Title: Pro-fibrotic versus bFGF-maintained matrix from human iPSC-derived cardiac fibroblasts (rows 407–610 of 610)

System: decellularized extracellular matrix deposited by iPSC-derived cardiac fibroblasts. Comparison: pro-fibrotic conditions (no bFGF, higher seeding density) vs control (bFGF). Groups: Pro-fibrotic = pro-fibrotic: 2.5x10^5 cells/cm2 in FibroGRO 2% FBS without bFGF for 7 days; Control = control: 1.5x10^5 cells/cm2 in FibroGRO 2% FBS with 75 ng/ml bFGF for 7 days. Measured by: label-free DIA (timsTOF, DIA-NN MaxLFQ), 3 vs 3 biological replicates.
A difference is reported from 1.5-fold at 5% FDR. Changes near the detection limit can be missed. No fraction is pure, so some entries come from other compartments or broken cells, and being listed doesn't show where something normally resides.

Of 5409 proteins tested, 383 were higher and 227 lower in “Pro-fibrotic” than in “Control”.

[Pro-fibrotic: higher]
SOD1 Superoxide dismutase [Cu-Zn] [P00441]	2.9-fold, 3/3 agree
GNA14 Guanine nucleotide-binding protein subunit alpha-14 [O95837]	2.9-fold, 3/3 agree
SERPINB2 Plasminogen activator inhibitor 2 [P05120]	2.9-fold, 3/3 agree
LIMA1 LIM domain and actin-binding protein 1 [Q9UHB6]	2.9-fold, 3/3 agree
CSPG4 Chondroitin sulfate proteoglycan 4 [Q6UVK1]	2.9-fold, 3/3 agree
DEFA1/DEFA3 Neutrophil defensin 1 [P59665]	2.9-fold, 3/3 agree
CKB Creatine kinase B-type [P12277]	2.9-fold, 3/3 agree
P4HB Protein disulfide-isomerase [P07237]	2.9-fold, 3/3 agree
LZTS1 Leucine zipper putative tumor suppressor 1 [Q9Y250]	2.9-fold, 3/3 agree
CALD1 Caldesmon [Q05682]	2.9-fold, 3/3 agree
S100A14 Protein S100-A14 [Q9HCY8]	2.9-fold, 3/3 agree
KDM2B Lysine-specific demethylase 2B [Q8NHM5]	2.8-fold, 2/2 agree
CFL2 Cofilin-2 [Q9Y281]	2.8-fold, 3/3 agree
MCAM Cell surface glycoprotein MUC18 [P43121]	2.8-fold, 3/3 agree
ABLIM1 Actin-binding LIM protein 1 [O14639]	2.8-fold, 3/3 agree
GDF11 Growth/differentiation factor 11 [O95390]	2.8-fold, 3/3 agree
NRP2 Neuropilin-2 [O60462]	2.8-fold, 3/3 agree
PIEZO1 Piezo-type mechanosensitive ion channel component 1 [Q92508]	2.8-fold, 3/3 agree
RGN Regucalcin [Q15493]	2.8-fold, 3/3 agree
C10orf67 Uncharacterized protein C10orf67, mitochondrial [Q8IYJ2]	2.8-fold, 3/3 agree
DBN1 Drebrin [Q16643]	2.8-fold, 3/3 agree
EML2 Echinoderm microtubule-associated protein-like 2 [O95834]	2.8-fold, 3/3 agree
SRPX2 Sushi repeat-containing protein SRPX2 [O60687]	2.8-fold, 3/3 agree
C3orf38 Uncharacterized protein C3orf38 [Q5JPI3]	2.8-fold, 3/3 agree
NEK7 Serine/threonine-protein kinase Nek7 [Q8TDX7]	2.8-fold, 3/3 agree
MCM3AP Germinal-center associated nuclear protein [O60318]	2.8-fold, 3/3 agree
MPST 3-mercaptopyruvate sulfurtransferase [P25325]	2.8-fold, 3/3 agree
TLL2 Tolloid-like protein 2 [Q9Y6L7]	2.8-fold, 3/3 agree
ZNF185 Zinc finger protein 185 [O15231]	2.8-fold, 3/3 agree
LTBP3 Latent-transforming growth factor beta-binding protein 3 [Q9NS15]	2.8-fold, 3/3 agree
IDE Insulin-degrading enzyme [P14735]	2.8-fold, 3/3 agree
ARHGAP1 Rho GTPase-activating protein 1 [Q07960]	2.7-fold, 3/3 agree
ITGA5 Integrin alpha-5 [P08648]	2.7-fold, 3/3 agree
MATN2 Matrilin-2 [O00339]	2.7-fold, 3/3 agree
LASP1 LIM and SH3 domain protein 1 [Q14847]	2.7-fold, 3/3 agree
CTTNBP2NL CTTNBP2 N-terminal-like protein [Q9P2B4]	2.7-fold, 3/3 agree
B2M Beta-2-microglobulin [P61769]	2.7-fold, 3/3 agree
C11orf54 Ester hydrolase C11orf54 [Q9H0W9]	2.7-fold, 3/3 agree
PTPRM Receptor-type tyrosine-protein phosphatase mu [P28827]	2.7-fold, 3/3 agree
ITGB1 Integrin beta-1 [P05556]	2.7-fold, 3/3 agree
RND3 Rho-related GTP-binding protein RhoE [P61587]	2.7-fold, 3/3 agree
CPSF4 Cleavage and polyadenylation specificity factor subunit 4 [O95639]	2.7-fold, 3/3 agree
CPA4 Carboxypeptidase A4 [Q9UI42]	2.7-fold, 3/3 agree
GAS6 Growth arrest-specific protein 6 [Q14393]	2.6-fold, 3/3 agree
PTPRF Receptor-type tyrosine-protein phosphatase F [P10586]	2.6-fold, 3/3 agree
CALM1/CALM2/CALM3 Calmodulin-1 [P0DP23]	2.6-fold, 3/3 agree
FRMD6 FERM domain-containing protein 6 [Q96NE9]	2.6-fold, 3/3 agree
JCAD Junctional cadherin 5-associated protein [Q9P266]	2.6-fold, 3/3 agree
DDX60 Probable ATP-dependent RNA helicase DDX60 [Q8IY21]	2.6-fold, 3/3 agree
FTH1 Ferritin heavy chain [P02794]	2.6-fold, 3/3 agree
SPICE1 Spindle and centriole-associated protein 1 [Q8N0Z3]	2.6-fold, 3/3 agree
PHLDA2 Pleckstrin homology-like domain family A member 2 [Q53GA4]	2.6-fold, 3/3 agree
OPHN1 Oligophrenin-1 [O60890]	2.6-fold, 3/3 agree
CNN3 Calponin-3 [Q15417]	2.6-fold, 3/3 agree
TTN Titin [Q8WZ42]	2.6-fold, 3/3 agree
HLCS Biotin--protein ligase [P50747]	2.6-fold, 3/3 agree
RAB23 Ras-related protein Rab-23 [Q9ULC3]	2.6-fold, 3/3 agree
WNT5A Protein Wnt-5a [P41221]	2.6-fold, 3/3 agree
P3H1 Prolyl 3-hydroxylase 1 [Q32P28]	2.6-fold, 3/3 agree
ARG1 Arginase-1 [P05089]	2.6-fold, 3/3 agree
PGM1 Phosphoglucomutase-1 [P36871]	2.6-fold, 3/3 agree
NOTCH3 Neurogenic locus notch homolog protein 3 [Q9UM47]	2.5-fold, 3/3 agree
MYL12B/MYL12A Myosin regulatory light chain 12B [O14950]	2.5-fold, 3/3 agree
CAPZB F-actin-capping protein subunit beta [P47756]	2.5-fold, 3/3 agree
ICAM1 Intercellular adhesion molecule 1 [P05362]	2.5-fold, 3/3 agree
F10 Coagulation factor X [P00742]	2.5-fold, 3/3 agree
BLVRB Flavin reductase (NADPH) [P30043]	2.5-fold, 3/3 agree
PHKB Phosphorylase b kinase regulatory subunit beta [Q93100]	2.5-fold, 3/3 agree
TBC1D7 TBC1 domain family member 7 [Q9P0N9]	2.5-fold, 3/3 agree
PAWR PRKC apoptosis WT1 regulator protein [Q96IZ0]	2.5-fold, 3/3 agree
FKBP10 Peptidyl-prolyl cis-trans isomerase FKBP10 [Q96AY3]	2.5-fold, 3/3 agree
PNP Purine nucleoside phosphorylase [P00491]	2.5-fold, 3/3 agree
CFI Complement factor I [P05156]	2.5-fold, 3/3 agree
ERP44 Endoplasmic reticulum resident protein 44 [Q9BS26]	2.5-fold, 3/3 agree
DSTN Destrin [P60981]	2.5-fold, 3/3 agree
THBS1 Thrombospondin-1 [P07996]	2.5-fold, 3/3 agree
ALDH1B1 Aldehyde dehydrogenase X, mitochondrial [P30837]	2.5-fold, 3/3 agree
FERMT2 Fermitin family homolog 2 [Q96AC1]	2.4-fold, 3/3 agree
HINT1 Adenosine 5'-monophosphoramidase HINT1 [P49773]	2.4-fold, 3/3 agree
NUP93 Nuclear pore complex protein Nup93 [Q8N1F7]	2.4-fold, 3/3 agree
FABP5 Fatty acid-binding protein 5 [Q01469]	2.4-fold, 3/3 agree
DNAJB6 DnaJ homolog subfamily B member 6 [O75190]	2.4-fold, 3/3 agree
PKLR Pyruvate kinase PKLR [P30613]	2.4-fold, 3/3 agree
PRPS2/PRPS1 Ribose-phosphate pyrophosphokinase 2 [P11908]	2.4-fold, 3/3 agree
ITGA11 Integrin alpha-11 [Q9UKX5]	2.4-fold, 3/3 agree
LGALS7 Galectin-7 [P47929]	2.4-fold, 3/3 agree
COL8A1 Collagen alpha-1(VIII) chain [P27658]	2.4-fold, 3/3 agree
WDR1 WD repeat-containing protein 1 [O75083]	2.4-fold, 3/3 agree
ATP2B4 Plasma membrane calcium-transporting ATPase 4 [P23634]	2.4-fold, 3/3 agree
NUP188 Nucleoporin NUP188 [Q5SRE5]	2.4-fold, 3/3 agree
iRT-fusion-cRAP iRT_Fusion	2.4-fold, 3/3 agree
GSTA1/GSTA2 Glutathione S-transferase A1 [P08263]	2.4-fold, 3/3 agree
ALDOB Fructose-bisphosphate aldolase B [P05062]	2.4-fold, 3/3 agree
LPP Lipoma-preferred partner [Q93052]	2.3-fold, 3/3 agree
NANS N-acetylneuraminate-9-phosphate synthase [Q9NR45]	2.3-fold, 3/3 agree
SLC7A5 Large neutral amino acids transporter small subunit 1 [Q01650]	2.3-fold, 3/3 agree
PLXND1 Plexin-D1 [Q9Y4D7]	2.3-fold, 3/3 agree
MYADM Myeloid-associated differentiation marker [Q96S97]	2.3-fold, 3/3 agree
HYOU1 Hypoxia up-regulated protein 1 [Q9Y4L1]	2.3-fold, 3/3 agree
MAP2K2 Dual specificity mitogen-activated protein kinase kinase 2 [P36507]	2.3-fold, 3/3 agree
PCDH7 Protocadherin-7 [O60245]	2.3-fold, 3/3 agree
HSPA13 Heat shock 70 kDa protein 13 [P48723]	2.3-fold, 3/3 agree
KIRREL1 Kin of IRRE-like protein 1 [Q96J84]	2.2-fold, 3/3 agree
CLIC4 Chloride intracellular channel protein 4 [Q9Y696]	2.2-fold, 3/3 agree
PFN1 Profilin-1 [P07737]	2.2-fold, 3/3 agree
CAT Catalase [P04040]	2.2-fold, 3/3 agree
CHSY3 Chondroitin sulfate synthase 3 [Q70JA7]	2.2-fold, 3/3 agree
ENY2 Transcription and mRNA export factor ENY2 [Q9NPA8]	2.2-fold, 3/3 agree
PXDN Peroxidasin homolog [Q92626]	2.2-fold, 3/3 agree
CAPZA2 F-actin-capping protein subunit alpha-2 [P47755]	2.2-fold, 3/3 agree
TOLLIP Toll-interacting protein [Q9H0E2]	2.2-fold, 3/3 agree
RHOC/RHOA Rho-related GTP-binding protein RhoC [P08134]	2.2-fold, 3/3 agree
CSRP1 Cysteine and glycine-rich protein 1 [P21291]	2.2-fold, 3/3 agree
PLXNB2 Plexin-B2 [O15031]	2.2-fold, 3/3 agree
TAX1BP3 Tax1-binding protein 3 [O14907]	2.2-fold, 3/3 agree
FGD4 FYVE, RhoGEF and PH domain-containing protein 4 [Q96M96]	2.2-fold, 3/3 agree
GSN Gelsolin [P06396]	2.2-fold, 3/3 agree
BAG3 BAG family molecular chaperone regulator 3 [O95817]	2.1-fold, 3/3 agree
MACROH2A2 Core histone macro-H2A.2 [Q9P0M6]	2.1-fold, 3/3 agree
ASPN Asporin [Q9BXN1]	2.1-fold, 3/3 agree
NTN4 Netrin-4 [Q9HB63]	2.1-fold, 3/3 agree
CORO2A Coronin-2A [Q92828]	2.1-fold, 3/3 agree
UNC45A Protein unc-45 homolog A [Q9H3U1]	2.1-fold, 3/3 agree
EMILIN1 EMILIN-1 [Q9Y6C2]	2.1-fold, 3/3 agree
TAB2 TGF-beta-activated kinase 1 and MAP3K7-binding protein 2 [Q9NYJ8]	2.1-fold, 3/3 agree
ACVR1 Activin receptor type-1 [Q04771]	2.1-fold, 3/3 agree
GPX7 Glutathione peroxidase 7 [Q96SL4]	2.1-fold, 3/3 agree
NUP153 Nuclear pore complex protein Nup153 [P49790]	2.1-fold, 3/3 agree
BHMT Betaine--homocysteine S-methyltransferase 1 [Q93088]	2.1-fold, 3/3 agree
LOX Protein-lysine 6-oxidase [P28300]	2.1-fold, 3/3 agree
GLS Glutaminase kidney isoform, mitochondrial [O94925]	2.1-fold, 3/3 agree
CTNNB1 Catenin beta-1 [P35222]	2.1-fold, 3/3 agree
SPECC1L Cytospin-A [Q69YQ0]	2.1-fold, 3/3 agree
VASP Vasodilator-stimulated phosphoprotein [P50552]	2.1-fold, 3/3 agree
DMD Dystrophin [P11532]	2.1-fold, 3/3 agree
AFAP1 Actin filament-associated protein 1 [Q8N556]	2.1-fold, 3/3 agree
GIPC1 PDZ domain-containing protein GIPC1 [O14908]	2.1-fold, 3/3 agree
RANBP2 E3 SUMO-protein ligase RanBP2 [P49792]	2.1-fold, 3/3 agree
CAPZA1 F-actin-capping protein subunit alpha-1 [P52907]	2.1-fold, 3/3 agree
DNAJB4 DnaJ homolog subfamily B member 4 [Q9UDY4]	2.1-fold, 3/3 agree
DIP2C Disco-interacting protein 2 homolog C [Q9Y2E4]	2-fold, 3/3 agree
RAP1GDS1 Rap1 GTPase-GDP dissociation stimulator 1 [P52306]	2-fold, 3/3 agree
DPYSL3 Dihydropyrimidinase-related protein 3 [Q14195]	2-fold, 3/3 agree
DDX3Y ATP-dependent RNA helicase DDX3Y [O15523]	2-fold, 3/3 agree
NUP133 Nuclear pore complex protein Nup133 [Q8WUM0]	2-fold, 3/3 agree
PLEKHO2 Pleckstrin homology domain-containing family O member 2 [Q8TD55]	2-fold, 3/3 agree
SLC3A2 Amino acid transporter heavy chain SLC3A2 [P08195]	2-fold, 3/3 agree
ADAMTSL4 ADAMTS-like protein 4 [Q6UY14]	2-fold, 3/3 agree
NOTCH2 Neurogenic locus notch homolog protein 2 [Q04721]	2-fold, 3/3 agree
CDC42 Cell division control protein 42 homolog [P60953]	2-fold, 3/3 agree
HMCN1 Hemicentin-1 [Q96RW7]	2-fold, 3/3 agree
CHPF Chondroitin sulfate synthase 2 [Q8IZ52]	2-fold, 3/3 agree
PARN Poly(A)-specific ribonuclease PARN [O95453]	2-fold, 3/3 agree
TMEM263 Transmembrane protein 263 [Q8WUH6]	2-fold, 3/3 agree
FTL Ferritin light chain [P02792]	2-fold, 3/3 agree
MYO6 Unconventional myosin-VI [Q9UM54]	2-fold, 3/3 agree
RCN1 Reticulocalbin-1 [Q15293]	2-fold, 3/3 agree
BAG2 BAG family molecular chaperone regulator 2 [O95816]	2-fold, 3/3 agree
KIAA1217 Sickle tail protein homolog [Q5T5P2]	1.9-fold, 3/3 agree
TOR1B Torsin-1B [O14657]	1.9-fold, 3/3 agree
ARL3 ADP-ribosylation factor-like protein 3 [P36405]	1.9-fold, 3/3 agree
SUN2 SUN domain-containing protein 2 [Q9UH99]	1.9-fold, 3/3 agree
GSTP1 Glutathione S-transferase P [P09211]	1.9-fold, 3/3 agree
SERPINE1 Plasminogen activator inhibitor 1 [P05121]	1.9-fold, 3/3 agree
IQGAP1 Ras GTPase-activating-like protein IQGAP1 [P46940]	1.9-fold, 3/3 agree
CNN2 Calponin-2 [Q99439]	1.9-fold, 3/3 agree
PLS3 Plastin-3 [P13797]	1.9-fold, 3/3 agree
GLIPR2 Golgi-associated plant pathogenesis-related protein 1 [Q9H4G4]	1.9-fold, 3/3 agree
TXNDC5 Thioredoxin domain-containing protein 5 [Q8NBS9]	1.9-fold, 3/3 agree
EPS8L2 Epidermal growth factor receptor kinase substrate 8-like protein 2 [Q9H6S3]	1.8-fold, 3/3 agree
SUN1 SUN domain-containing protein 1 [O94901]	1.8-fold, 3/3 agree
RHEB GTP-binding protein Rheb [Q15382]	1.8-fold, 3/3 agree
GNAQ Guanine nucleotide-binding protein G(q) subunit alpha [P50148]	1.8-fold, 3/3 agree
DCBLD1 Discoidin, CUB and LCCL domain-containing protein 1 [Q8N8Z6]	1.8-fold, 3/3 agree
ALDH9A1 4-trimethylaminobutyraldehyde dehydrogenase [P49189]	1.8-fold, 3/3 agree
JUP Junction plakoglobin [P14923]	1.8-fold, 3/3 agree
RBMS2 RNA-binding motif, single-stranded-interacting protein 2 [Q15434]	1.8-fold, 3/3 agree
MAGOH/MAGOHB Protein mago nashi homolog [P61326]	1.8-fold, 3/3 agree
CTNNA2/CTNNA1 Catenin alpha-2 [P26232]	1.8-fold, 3/3 agree
PALM2AKAP2 PALM2-AKAP2 fusion protein [Q9Y2D5]	1.8-fold, 3/3 agree
INF2 Inverted formin-2 [Q27J81]	1.8-fold, 3/3 agree
SLC12A4 Solute carrier family 12 member 4 [Q9UP95]	1.7-fold, 3/3 agree
NUP62 Nuclear pore glycoprotein p62 [P37198]	1.7-fold, 3/3 agree
PRPS1 Ribose-phosphate pyrophosphokinase 1 [P60891]	1.7-fold, 3/3 agree
ARHGEF17 Rho guanine nucleotide exchange factor 17 [Q96PE2]	1.7-fold, 3/3 agree
BGN Biglycan [P21810]	1.7-fold, 3/3 agree

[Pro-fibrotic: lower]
NES Nestin [P48681]	1.8-fold, 3/3 agree
EXD2 Exonuclease 3'-5' domain-containing protein 2 [Q9NVH0]	1.8-fold, 3/3 agree
SART1 U4/U6.U5 tri-snRNP-associated protein 1 [O43290]	1.8-fold, 3/3 agree
SRPK1 SRSF protein kinase 1 [Q96SB4]	1.8-fold, 3/3 agree
MRPS18B Small ribosomal subunit protein mS40 [Q9Y676]	1.8-fold, 3/3 agree
WIPF1 WAS/WASL-interacting protein family member 1 [O43516]	1.8-fold, 3/3 agree
ADD1 Alpha-adducin [P35611]	1.8-fold, 3/3 agree
TFB1M Dimethyladenosine transferase 1, mitochondrial [Q8WVM0]	1.8-fold, 3/3 agree
COPB2 Coatomer subunit beta' [P35606]	1.8-fold, 3/3 agree
RPL37A Large ribosomal subunit protein eL43 [P61513]	1.8-fold, 3/3 agree
PRPF4 U4/U6 small nuclear ribonucleoprotein Prp4 [O43172]	1.8-fold, 3/3 agree
RPL35A Large ribosomal subunit protein eL33 [P18077]	1.8-fold, 3/3 agree
THOC1 THO complex subunit 1 [Q96FV9]	1.8-fold, 3/3 agree
DYNC1LI2 Cytoplasmic dynein 1 light intermediate chain 2 [O43237]	1.8-fold, 3/3 agree
SMARCE1 SWI/SNF-related matrix-associated actin-dependent regulator of chromatin subfamily E member 1 [Q969G3]	1.7-fold, 3/3 agree
DYNC1I2 Cytoplasmic dynein 1 intermediate chain 2 [Q13409]	1.7-fold, 3/3 agree
BUB3 Mitotic checkpoint protein BUB3 [O43684]	1.7-fold, 3/3 agree
WDR26 WD repeat-containing protein 26 [Q9H7D7]	1.7-fold, 3/3 agree